Title: Alpha-ketoglutarate-dependent dioxygenase FTO (FTO) in Equus caballus

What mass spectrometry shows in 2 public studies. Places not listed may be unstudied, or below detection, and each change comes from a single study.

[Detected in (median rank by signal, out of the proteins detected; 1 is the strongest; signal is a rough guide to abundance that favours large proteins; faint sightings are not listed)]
- myofibroblasts | rank 2000 of 3200 (1 study)
- common digital extensor tendon | rank 2500 of 3800 (1 study)
- superficial digital flexor tendon | rank 2800 of 4600 (1 study)